# norV, Anaerobic nitric oxide reductase flavorubredoxin (FlRd) (FlavoRb) in Clostridioides difficile

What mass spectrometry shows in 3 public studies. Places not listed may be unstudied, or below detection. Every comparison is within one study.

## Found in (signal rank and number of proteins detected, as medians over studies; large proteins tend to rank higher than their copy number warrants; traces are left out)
cultured cells (Clostridioides difficile with Agathobacter rectalis): #130 of 1700 (1 study)
cultured cells: #170 of 1600 (3 studies, 160 to 200)

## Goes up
co-culture with Agathobacter rectalis vs mono-culture, in Clostridioides difficile 630 grown anaerobically in mGAM medium: 1.7x (n=4)